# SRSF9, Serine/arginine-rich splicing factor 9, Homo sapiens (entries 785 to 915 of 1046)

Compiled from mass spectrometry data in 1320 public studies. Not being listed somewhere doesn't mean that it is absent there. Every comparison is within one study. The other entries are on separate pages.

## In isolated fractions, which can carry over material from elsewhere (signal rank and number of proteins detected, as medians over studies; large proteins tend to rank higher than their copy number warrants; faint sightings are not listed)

* U2OS cells, nucleus — #270 of 2300 (2 studies, 160 to 390)
* MIA PaCa-2 cells, membranes — #280 of 2300 (1 study)
* RPE1 cells, chromatin — #390 of 4600 (1 study)
* kidney organoids, extracellular matrix — #350 of 3500 (1 study)
* KU812 cells, RNA-binding proteome — #240 of 1400 (1 study)
* HD-MB03 cells, nucleus — #300 of 2200 (1 study)
* virions (Zaire ebolavirus with Homo sapiens) — #380 of 3300 (1 study)
* HEK293T cells, microsomes — #540 of 6400 (1 study)
* engineered vascular tissue, ECM-enriched extract (guanidine) — #630 of 7800 (1 study)
* HEK293 cells, mitochondria — #630 of 7000 (2 studies, 330 to 940)
* NCI-H358 tumoroids, extracellular matrix extract — #380 of 2500 (1 study)
* fetal cortex cerebroids, cellular CHAPS-soluble fraction — #440 of 2700 (1 study)
* HEK293 cells, nucleus — #300 of 1200 (1 study)
* kidney organoids, cellular fraction — #570 of 4100 (1 study)
* H1299 cells, nuclear inclusions — #510 of 3300 (1 study)
* BLaER1 cells, chromatin — #620 of 4800 (1 study)
* MCF7 cells, nucleus — #290 of 980 (1 study)
* SH-SY5Y cells, extracellular neuromelanin-like granules — #410 of 1900 (1 study)
* HL-60 cells, nucleus — #370 of 1600 (2 studies, 290 to 450)
* HCT116 cells, nucleus — #580 of 3500 (3 studies, 130 to 590)
* Huh7 cells, nucleus — #640 of 4200 (1 study)
* PC-3 cells, membranes — #670 of 4600 (1 study)
* BxPC-3 cells, culture medium — #510 of 2600 (1 study)
* fibroblasts, nucleus — #830 of 6600 (1 study)
* HEK293F cells, sucrose cushion pellet — #470 of 2000 (1 study)
* NGP cells, plasma membrane — #800 of 5500 (1 study)
* fibroblasts, nucleus (Homo sapiens with Murine respirovirus) — #910 of 6600 (1 study)
* pancreatic cancer cell lines, nucleus — #610 of 2800 (1 study)
* A549 cells, early endosomes (Homo sapiens with Influenza A virus) — #1000 of 7400 (1 study)
* naive pluripotent stem cells, chromatin — #880 of 5600 (1 study)
* KG-1a cells, SMA-resistant membranes — #640 of 2700 (1 study)
* HEK293T cells, FUS droplets — #610 of 2400 (1 study)
* HCT116 cells, cytoplasm — #720 of 3200 (1 study)
* HEK293 cells, exported nanoparticle-condensate complexes — #650 of 2500 (1 study)
* fetal cortex cerebroids, soluble ECM fraction — #720 of 2800 (1 study)
* iPSC-derived cardiac fibroblast matrix, decellularized extracellular matrix — #1100 of 5700 (1 study)
* NCI-H358 cells in decellularized lung scaffold, extracellular matrix extract (Homo sapiens with Rattus norvegicus) — #780 of 3000 (1 study)
* HEK293T cells, extracellular vesicles — #930 of 4200 (1 study)
* pancreatic cancer cell lines, culture medium — #950 of 4100 (1 study)
* 16HBE14o- cells, microvesicles — #940 of 3800 (1 study)
* colorectal cancer cell lines, culture medium — #1000 of 4100 (1 study)
* cancer-associated fibroblasts, culture medium — #1000 of 4100 (1 study)
* lung cancer cell lines, culture medium — #1100 of 4100 (1 study)
* cerebral cortex, microvessels — #1300 of 6100 (1 study)
* IMR-5 cells, plasma membrane — #1200 of 4500 (1 study)
* K562 cells, NP-40-soluble fraction — #1400 of 5400 (1 study)
* IMR-90 cells, soluble fraction — #1600 of 7100 (1 study)
* neuroblastoma xenograft, plasma membrane — #1300 of 4400 (1 study)
* A549 cells, late endosomes (Homo sapiens with Influenza A virus) — #1600 of 7200 (1 study)
* LS1034 cells, culture medium — #1500 of 5700 (1 study)
* engineered vascular tissue, soluble extract — #2300 of 8100 (1 study)

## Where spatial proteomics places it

* nucleus — U2OS cells, NCI-H1568 cells, NCI-H1975 cells, NCI-H2009 cells, MRC-5 cells, fibroblasts, liver, HEK293 cells, SGBS adipocytes, SGBS preadipocytes, THP-1 cells, CFBE41o- cells
* nucleus, including nucleolus — HCC827 cells, MCF7 cells, NCI-H322 cells, U251 cells

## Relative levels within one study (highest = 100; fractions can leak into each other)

* embryoid bodies 100, induced pluripotent stem cells 76, foreskin fibroblasts 45
* RKO cells 100, induced pluripotent stem cells 78, HT-29 cells 56
* ACHN cells 100, Caki-1 cells 83, ECRF24 cells 65, Caki-2 cells 58, down to A-498 cells 30
* NB4 cells 100, OCI-AML2 cells 68, Kasumi-1 cells 64, ML-2 cells 59, down to SKM-1 cells 22
* SK-MEL-1 cells 100, A375 cells 51, RPMI-7951 cells 48, SH-4 cells 41, down to SK-MEL-3 cells 33
* embryonic stem cells 100, 2102Ep cells 75, foreskin fibroblasts 20
* induced pluripotent stem cells 100, HUVEC 29, iPSC-derived endothelial cells 28
* fractions of trophectoderm stem cells: nanovesicles 100, whole 90
* Hep3B cells 100, HuH-1 cells 96, Huh7 cells 92, PH5CH hepatocytes 74, down to SNU-387 cells 48
* Panc 10.05 cells 100, HPAC cells 85, MIA PaCa-2 cells 63, AsPC-1 cells 51, down to PANC-1 cells 35
* Hep3B cells 100, HuH-1 cells 97, Huh7 cells 93, PH5CH cells 74, down to SNU-387 cells 47
* astrocytes membranes 100, GIN28 cells membranes 43, GIN8 cells membranes 41, GIN31 cells membranes 40
* A2780 cells 100, JHOC-5 cells 73, ES-2 cells 71, SK-OV-3 cells 68, down to KURAMOCHI cells 35
* fractions of neural stem cells: nucleus 100, whole 21, cytosol 18
* fractions of HEK293T cells: microsomes 100, REEP5-positive ER membrane vesicles 38, whole 37
* fractions of HEK293T cells: microsomes 100, whole 29, SEC61b-positive ER membrane vesicles 19
* fractions of MDA-MB-231 cells: small extracellular vesicles 100, large extracellular vesicles 77, blebbisomes 75, motile vesicles 21

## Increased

* 22Rv1 prostate cancer cells vs benign RWPE-1 cells, both in MEM [human 22Rv1 prostate cancer cells vs human RWPE-1 benign prostate epithelial cells]: 1.8-fold (n=3)
* SARS-CoV-2 infection (24 h) vs uninfected [human A549-ACE2 cells]: 1.5-fold (n=2)
* doxycycline-induced EWSR1-FLI1 knockdown vs untreated [human A673 Ewing sarcoma cells with doxycycline-inducible EWSR1-FLI1 shRNA]: 1.6-fold (n=3)
* SARS-CoV-2 infection vs mock [primary human brain astrocytes cultured from healthy cortical tissue]: 1.3-fold (n=3)
* HIV-1 and SARS-CoV-2 co-infection vs mock [primary human brain astrocytes cultured from healthy cortical tissue]: 1.6-fold (n=3)
* triple-negative breast tumor vs matched adjacent non-tumor tissue [surgically resected breast tissue from patients with triple-negative breast cancer]: 1.9-fold (n=9)
* 3D culture vs 2D culture [human C3A hepatocellular carcinoma cells]: 2.1-fold (n=3)
* development group (neonates and infants) vs children and adults [brain microvessels isolated from post-mortem human cortex]: 1.7-fold (n=10)
* day 25 vs day 0 of differentiation [human cerebral organoids derived from stem cells]: 1.4-fold (n=4)
* cysteine vs untreated [human cultured cells]: 1.8-fold (n=3)
* embryoid bodies vs iPSCs [embryoid bodies differentiated from human hi12 iPSCs vs human hi12 induced pluripotent stem cells]: 1.3-fold (n=3)
* neoplastic parenchyma vs histologically healthy acinar parenchyma [microdissected parenchymal regions of pancreas from pancreatic ductal adenocarcinoma patients]: 11-fold (n=9)
* GTPBP8 knockout vs wild type [mitochondria isolated from human HEK293 cells]: 2-fold (n=3)
* poliovirus (4 h) vs mock [polysomes isolated from human Huh7 cells]: quantified only in Polio 4 h (n=3)
* induced hepatocytes vs iPSCs, both control [induced hepatocytes differentiated from human iPSCs in culture vs human induced pluripotent stem cells]: 1.9-fold (n=5)
* FAM134A/B/C, TEX264 and CCPG1 quintuple knockout vs wild type [day-12 induced neurons derived from human H9 embryonic stem cells]: 1.5-fold (n=3)
* CCPG1 loss added to FAM134A/B/C and TEX264 quadruple knockout (quintuple vs quadruple knockout) [day-12 induced neurons derived from human H9 embryonic stem cells]: 1.3-fold (n=3)
* iPSC 201B7 vs parental dermal fibroblasts [human induced pluripotent stem cells 201B7 vs human dermal fibroblasts HDF1388 in culture]: 2.6-fold (n=3)
* aneurysm tissue without thrombus vs control aorta [infrarenal abdominal aorta tissue from human adults]: 2.2-fold (n=5)
* JC polyomavirus infection (day 14) vs mock infection [small extracellular vesicles from the supernatant of human iPSC-derived astrocytes]: 7.2-fold (n=4)
* JC polyomavirus infection (day 21) vs mock infection [small extracellular vesicles from the supernatant of human iPSC-derived astrocytes]: 22-fold (n=4)
* JC polyomavirus infection (day 28) vs mock infection [small extracellular vesicles from the supernatant of human iPSC-derived astrocytes]: 14-fold (n=4)
* day 3 vs day 0 of doxycycline-induced NGN3 differentiation [human NGN3-inducible iPSC-derived neurons (NGN3m line) differentiated in culture]: 1.5-fold (n=3)
* day 5 vs day 0 of doxycycline-induced NGN3 differentiation [human NGN3-inducible iPSC-derived neurons (NGN3m line) differentiated in culture]: 2.2-fold (n=3)
* H1N1 (MOI 5, 5 days) vs mock infection [human iPSC-derived (KOLF2.1J) neurons differentiated for 21 days]: 1.8-fold (n=3)
* HSV-1 (MOI 0.1, 5 days) vs mock infection [human iPSC-derived (KOLF2.1J) neurons differentiated for 21 days]: 1.7-fold (n=3)
* day 7 of differentiation vs day 0 iPSCs [human Ff-I01 iPSCs differentiated into hepatocyte-like cells in 2D culture]: 2.1-fold (n=3)
* day 9 of differentiation vs day 0 iPSCs [human Ff-I01 iPSCs differentiated into hepatocyte-like cells in 2D culture]: 1.6-fold (n=3)
* day 11 of differentiation vs day 0 iPSCs [human Ff-I01 iPSCs differentiated into hepatocyte-like cells in 2D culture]: 1.5-fold (n=3)
* chromophobe renal cell carcinoma tumour vs adjacent healthy kidney tissue [adjacent non-tumour kidney tissue from patients with chromophobe renal cell carcinoma]: 2.8-fold (n=10)
* RUNX1 depletion vs control [RNA-crosslinked protein interphase (OOPS) from human KU812 cells]: 1.4-fold (n=3)
* hepatocellular carcinoma tumor vs adjacent non-tumor tissue [liver tissue from patients with hepatocellular carcinoma]: 2-fold (n=124)
* lymphocyte-rich hepatocellular carcinoma vs adjacent normal tissue [formalin-fixed paraffin-embedded liver tissue from patients with hepatocellular carcinoma]: 1.8-fold (n=13)
* lung adenocarcinoma vs matched adjacent normal lung [surgically resected lung tissue from lung adenocarcinoma patients]: 1.9-fold (n=22)
* large cell neuroendocrine carcinoma vs adenocarcinoma [early-stage non-small cell lung cancer tumours]: 1.5-fold (n=10)
* squamous cell carcinoma vs adenocarcinoma [primary non-small cell lung tumours from patients]: 1.9-fold (n=24)
* formalin-fixed paraffin-embedded vs fresh frozen preservation [WHO grade I meningioma tumour tissue from patients]: 2.3-fold (n=8)
* doxycycline-induced EWSR1-FLI1 knockdown vs untreated [human MHH-ES-1 Ewing sarcoma cells with doxycycline-inducible EWSR1-FLI1 shRNA]: 1.6-fold (n=3)
* TA shRNA knockdown vs wild type (10 days) [human MKL-1 Merkel cell carcinoma cells]: 1.9-fold (n=3)
* 100 nM crenolanib vs DMSO control [extracellular vesicles secreted by human MOLM-14 acute myeloid leukemia cells]: 1.4-fold (n=3)
* neural progenitor cells vs pluripotent stem cells [neural progenitor cells differentiated from human induced pluripotent stem cells vs human induced pluripotent stem cells]: 1.8-fold (n=6)
* day 21 neural stem cells vs day 0 iPSCs [3D neural stem cell spheroids derived from human SBAD2 iPSCs by neural induction vs human SBAD2 induced pluripotent stem cells]: 1.6-fold (n=5)
* acinar cell carcinoma vs normal [formalin-fixed paraffin-embedded pancreas tissue from people]: 1.9-fold (n=9)
* pancreatoblastoma vs normal [formalin-fixed paraffin-embedded pancreas tissue from people]: 4.2-fold (n=9)
* pancreatoblastoma vs acinar cell carcinoma [formalin-fixed paraffin-embedded pancreas tissue from people]: 2.1-fold (n=10)
* 5 uM brequinar (24 h) vs DMSO [human PaTu-8988T pancreatic cancer cells]: 1.3-fold (n=3)
* 10 µM TBBPS vs DMSO (8 days) [in vitro differentiated human SGBS adipocytes]: 1.5-fold (n=4)
* 10 µM TCBPS vs DMSO (8 days) [in vitro differentiated human SGBS adipocytes]: 1.5-fold (n=4)
* synovial sarcoma vs undifferentiated pleomorphic sarcoma [formalin-fixed paraffin-embedded soft tissue sarcoma tumours from patients]: 2.1-fold (n=8)
* FB23-2 (8 µM, 24 h) vs DMSO [patient-derived SU-DIPGXIII diffuse midline glioma cells]: quantified only in FB23-2 (n=3)
* oxaliplatin vs untreated, both with OGT knockdown [human SW620 colorectal cancer cells]: 2.1-fold (n=3)
* 10 µM L41 (72 h) vs untreated [human U251 glioblastoma cells]: 1.5-fold (n=3)
* H2O2 (20 min) vs untreated [chromatin fraction of human U2OS cells]: 1.6-fold (n=4)
* H2O2 (60 min) vs untreated [chromatin fraction of human U2OS cells]: 1.8-fold (n=4)

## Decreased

* actinomycin D + nutlin-3a vs untreated [human A549 lung carcinoma cells (lysate)]: quantified only in control (n=3)
* TGS1 knockdown vs control shRNA [human acute myeloid leukaemia cells]: 1.8-fold (n=3)
* TWS119 (7 µmol/L) vs DMSO [chronically stimulated human primary CD8+ T cells expanded in culture]: 2.2-fold (n=3)
* day 120 vs day 0 of differentiation [human cerebral organoids derived from stem cells]: 1.4-fold (n=4)
* cortical organoids (BrainPhys medium) vs undifferentiated iPSCs [10-week cortical organoids differentiated from human induced pluripotent stem cells vs human induced pluripotent stem cells (UCLiOO017-A-1 line)]: 3.2-fold (n=3)
* rosiglitazone vs solvent control [adipocytes differentiated in culture from stromal vascular fraction cells of human subcutaneous adipose tissue]: 2.3-fold (n=7)
* orthochromatic stage vs polychromatophilic stage [FACS-sorted erythroid cells from in vitro differentiation of human CD34+ hematopoietic stem and progenitor cells]: 1.7-fold (n=4)